A0A384MR27 (Galectin) in Homo sapiens

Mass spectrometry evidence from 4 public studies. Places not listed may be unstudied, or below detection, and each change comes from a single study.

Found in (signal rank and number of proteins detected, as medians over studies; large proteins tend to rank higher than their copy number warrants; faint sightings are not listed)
LM2 cells [no. 200 of 7400 (1 study)]
blood platelets [no. 1800 of 4100 (1 study)]

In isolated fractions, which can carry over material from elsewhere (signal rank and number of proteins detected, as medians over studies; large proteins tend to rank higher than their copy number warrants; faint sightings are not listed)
RPE-1 cells, cell-derived extracellular matrix [no. 56 of 1200 (1 study)]
monocyte-derived macrophages, cell surface [no. 100 of 890 (1 study)]
RPE-1 cells, culture medium [no. 97 of 410 (1 study)]

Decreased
surface proteins of human monocyte-derived macrophages differentiated in culture from CD14+ blood monocytes; interferon gamma (M1 polarisation) vs M-CSF-only control: 4.7× (n=2)
surface proteins of human monocyte-derived macrophages differentiated in culture from CD14+ blood monocytes; interleukin-4 (M2a polarisation) vs M-CSF-only control: 3.3× (n=2)